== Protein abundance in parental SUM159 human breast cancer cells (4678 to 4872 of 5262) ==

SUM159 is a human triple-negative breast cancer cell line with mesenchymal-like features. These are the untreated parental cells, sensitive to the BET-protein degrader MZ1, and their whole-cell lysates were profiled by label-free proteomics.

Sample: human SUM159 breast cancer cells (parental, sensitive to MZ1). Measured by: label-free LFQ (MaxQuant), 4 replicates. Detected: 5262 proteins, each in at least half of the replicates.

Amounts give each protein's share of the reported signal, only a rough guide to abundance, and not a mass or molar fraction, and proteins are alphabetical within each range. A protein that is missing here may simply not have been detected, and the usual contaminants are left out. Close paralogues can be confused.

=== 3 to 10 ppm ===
- ABLIM3 Actin-binding LIM protein 3
- ADAM15 Disintegrin and metalloproteinase domain-containing protein 15
- ADD3 Gamma-adducin
- AGO3 Protein argonaute-3
- ARID1B AT-rich interactive domain-containing protein 1B
- ARID4B AT-rich interactive domain-containing protein 4B
- ARL6 ADP-ribosylation factor-like protein 6
- ARRB1 Beta-arrestin-1
- ASF1A Histone chaperone ASF1A
- BRD7 Bromodomain-containing protein 7
- BRPF1 Peregrin
- BTN2A1/BTN2A2 Butyrophilin subfamily 2 member A1
- C9orf40 Uncharacterized protein C9orf40
- CACTIN Splicing factor Cactin
- CCDC59 Thyroid transcription factor 1-associated protein 26
- CDK14/CDK15 Cyclin-dependent kinase 14
- CDK5RAP1 Mitochondrial tRNA methylthiotransferase CDK5RAP1
- CEP192 Centrosomal protein of 192 kDa
- CHTF18 Chromosome transmission fidelity protein 18 homolog
- COL18A1 Collagen alpha-1(XVIII) chain
- CORO1A Coronin-1A
- CSNK1E Casein kinase I isoform epsilon
- CYB5R4 Cytochrome b5 reductase 4
- CYP1A1 Cytochrome P450 1A1
- DES Desmin
- DNM1 Dynamin-1
- E2F4/E2F5 Transcription factor E2F4
- EGLN1 Egl nine homolog 1
- ELMO1 Engulfment and cell motility protein 1
- ERI3 ERI1 exoribonuclease 3
- EXOG Nuclease EXOG, mitochondrial
- FEM1B Protein fem-1 homolog B
- FERMT1 Fermitin family homolog 1
- GOLGA1 Golgin subfamily A member 1
- GPATCH11 G patch domain-containing protein 11
- GSE1 Genetic suppressor element 1
- HEATR5A HEAT repeat-containing protein 5A
- HEATR6 HEAT repeat-containing protein 6
- IFRD2 Interferon-related developmental regulator 2
- IFT27 Intraflagellar transport protein 27 homolog
- INTS9 Integrator complex subunit 9
- ITPR2 Inositol 1,4,5-trisphosphate-gated calcium channel ITPR2
- IVNS1ABP Influenza virus NS1A-binding protein
- KAT8 Histone acetyltransferase KAT8
- L1CAM Neural cell adhesion molecule L1
- LDLRAP1 Low density lipoprotein receptor adapter protein 1
- MAPKAPK3 MAP kinase-activated protein kinase 3
- MCEE Methylmalonyl-CoA epimerase, mitochondrial
- MCRIP2 MAPK regulated corepressor interacting protein 2
- MEA1 Male-enhanced antigen 1
- MED22 Mediator of RNA polymerase II transcription subunit 22
- MFN1 Mitofusin-1
- MITD1 MIT domain-containing protein 1
- MOB3A MOB kinase activator 3A
- MRPL51 Large ribosomal subunit protein mL51
- MRTFB Myocardin-related transcription factor B
- MT-ND4 NADH-ubiquinone oxidoreductase chain 4
- MTG1 Mitochondrial ribosome-associated GTPase 1
- NFIX Nuclear factor 1 X-type
- NHERF2 Na(+)/H(+) exchange regulatory cofactor NHE-RF2
- NOA1 Nitric oxide-associated protein 1
- NOM1 Nucleolar MIF4G domain-containing protein 1
- NSMAF Protein FAN
- PAG1 Phosphoprotein associated with glycosphingolipid-enriched microdomains 1
- PAIP2 Polyadenylate-binding protein-interacting protein 2
- PCCA Propionyl-CoA carboxylase alpha chain, mitochondrial
- PI4K2B Phosphatidylinositol 4-kinase type 2-beta
- PINX1 PIN2/TERF1-interacting telomerase inhibitor 1
- PIP4K2B Phosphatidylinositol 5-phosphate 4-kinase type-2 beta
- PKMYT1 Membrane-associated tyrosine- and threonine-specific cdc2-inhibitory kinase
- POLR3E DNA-directed RNA polymerase III subunit RPC5
- PRUNE1 Exopolyphosphatase PRUNE1
- RAB2B Ras-related protein Rab-2B
- RABGEF1 Rab5 GDP/GTP exchange factor
- RAD17 Cell cycle checkpoint protein RAD17
- RBKS Ribokinase
- REL Proto-oncogene c-Rel
- RHBDD1 Rhomboid-related protein 4
- RIPOR1 Rho family-interacting cell polarization regulator 1
- SBNO2 Protein strawberry notch homolog 2
- SCO2 Protein SCO2 homolog, mitochondrial
- SDHAF2 Succinate dehydrogenase assembly factor 2, mitochondrial
- SIRT1 NAD-dependent protein deacetylase sirtuin-1
- SLC29A1 Equilibrative nucleoside transporter 1
- SMG8 Nonsense-mediated mRNA decay factor SMG8
- SPAST Spastin
- STK17B Serine/threonine-protein kinase 17B
- STX10 Syntaxin-10
- SYNM Synemin
- TAOK3 Serine/threonine-protein kinase TAO3
- TBC1D7 TBC1 domain family member 7
- TLK1 Serine/threonine-protein kinase tousled-like 1
- TMEM161A Transmembrane protein 161A
- TPK1 Thiamine pyrophosphokinase 1
- TRMT10A tRNA methyltransferase 10 homolog A
- TYW5 tRNA wybutosine-synthesizing protein 5
- VANGL1 Vang-like protein 1
- VTI1A Vesicle transport through interaction with t-SNAREs homolog 1A
- WFS1 Wolframin
- ZBTB21 Zinc finger and BTB domain-containing protein 21
- ZKSCAN1 Zinc finger protein with KRAB and SCAN domains 1
- ZNF185 Zinc finger protein 185
- ZNF428 Zinc finger protein 428
- ZYG11B Protein zyg-11 homolog B

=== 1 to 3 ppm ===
- ABCC4 ATP-binding cassette sub-family C member 4
- ALDH4A1 Delta-1-pyrroline-5-carboxylate dehydrogenase, mitochondrial
- ARHGEF40 Rho guanine nucleotide exchange factor 40
- ARIH2 E3 ubiquitin-protein ligase ARIH2
- ASB6 Ankyrin repeat and SOCS box protein 6
- BAG1 BAG family molecular chaperone regulator 1
- BCKDHB 2-oxoisovalerate dehydrogenase subunit beta, mitochondrial
- C2CD2 C2 domain-containing protein 2
- CACUL1 CDK2-associated and cullin domain-containing protein 1
- CETN3 Centrin-3
- CKAP2L Cytoskeleton-associated protein 2-like
- CLK3 Dual specificity protein kinase CLK3
- CNOT4 CCR4-NOT transcription complex subunit 4
- CRYBG3 Very large A-kinase anchor protein
- CYTH1/CYTH2/CYTH3/… Cytohesin-1
- DCAF1 DDB1- and CUL4-associated factor 1
- DICER1 Endoribonuclease Dicer
- DMD Dystrophin
- DOCK4 Dedicator of cytokinesis protein 4
- DUSP11 RNA/RNP complex-1-interacting phosphatase
- DVL1/DVL1P1 Segment polarity protein dishevelled homolog DVL-1
- EFR3A Protein EFR3 homolog A
- EHMT2 Histone-lysine N-methyltransferase EHMT2
- EPHB4 Ephrin type-B receptor 4
- ERI1 3'-5' exoribonuclease 1
- FER Tyrosine-protein kinase Fer
- FLYWCH1 FLYWCH-type zinc finger-containing protein 1
- FTSJ1 tRNA (cytidine(32)/guanosine(34)-2'-O)-methyltransferase
- GLT8D1 Glycosyltransferase 8 domain-containing protein 1
- GPATCH8 G patch domain-containing protein 8
- GSPT2 Eukaryotic peptide chain release factor GTP-binding subunit ERF3B
- HECTD4 Probable E3 ubiquitin-protein ligase HECTD4
- HIVEP2 Transcription factor HIVEP2
- HOOK2 Protein Hook homolog 2
- IFT74 Intraflagellar transport protein 74 homolog
- IGSF9 Protein turtle homolog A
- KBTBD2 Kelch repeat and BTB domain-containing protein 2
- KHDC4 KH homology domain-containing protein 4
- KIAA0930 Uncharacterized protein KIAA0930
- KLC4 Kinesin light chain 4
- KLHL42 Kelch-like protein 42
- LRRC8D Volume-regulated anion channel subunit LRRC8D
- MAPKAP1 Target of rapamycin complex 2 subunit MAPKAP1
- MED4 Mediator of RNA polymerase II transcription subunit 4
- MELK Maternal embryonic leucine zipper kinase
- MOB1A MOB kinase activator 1A
- MTFR1 Mitochondrial fission regulator 1
- MYO1D Unconventional myosin-Id
- NFXL1 NF-X1-type zinc finger protein NFXL1
- NLRX1 NLR family member X1
- NUDT3 Diphosphoinositol polyphosphate phosphohydrolase 1
- ODC1 Ornithine decarboxylase
- ODF2 Outer dense fiber protein 2
- PAN2 PAN2-PAN3 deadenylation complex catalytic subunit PAN2
- PANK3 Pantothenate kinase 3
- PARP9 Protein mono-ADP-ribosyltransferase PARP9
- PEX13 Peroxisomal membrane protein PEX13
- PHACTR4 Phosphatase and actin regulator 4
- PLAT Tissue-type plasminogen activator
- PNPLA2 Patatin-like phospholipase domain-containing protein 2
- POLR2M DNA-directed RNA polymerase II subunit GRINL1A, isoforms 4/5
- PPP4R3B Serine/threonine-protein phosphatase 4 regulatory subunit 3B
- PREX1 Phosphatidylinositol 3,4,5-trisphosphate-dependent Rac exchanger 1 protein
- PRIM2 DNA primase large subunit
- PTOV1 Prostate tumor-overexpressed gene 1 protein
- RDH13 Retinol dehydrogenase 13
- RHBDD2 Rhomboid domain-containing protein 2
- RIC1 Guanine nucleotide exchange factor subunit RIC1
- RNF10 E3 ubiquitin-protein ligase RNF10
- RPF1 Ribosome production factor 1
- RUNX1 Runt-related transcription factor 1
- SAC3D1 SAC3 domain-containing protein 1
- SHKBP1 SH3KBP1-binding protein 1
- SIRT3 NAD-dependent protein deacetylase sirtuin-3, mitochondrial
- SLC19A1 Reduced folate transporter
- SMAD1 Mothers against decapentaplegic homolog 1
- SMG9 Nonsense-mediated mRNA decay factor SMG9
- STX2 Syntaxin-2
- TBC1D10B TBC1 domain family member 10B
- TBC1D22A TBC1 domain family member 22A
- TEP1 Telomerase protein component 1
- THAP12 52 kDa repressor of the inhibitor of the protein kinase
- TJAP1 Tight junction-associated protein 1
- TOM1L2 TOM1-like protein 2
- TRIM27 Zinc finger protein RFP
- TUT1 Speckle targeted PIP5K1A-regulated poly(A) polymerase
- TYW1/TYW1B S-adenosyl-L-methionine-dependent tRNA 4-demethylwyosine synthase TYW1
- USP25 Ubiquitin carboxyl-terminal hydrolase 25
- XPC DNA repair protein complementing XP-C cells
- ZNF787 Zinc finger protein 787
- ZNF830 Zinc finger protein 830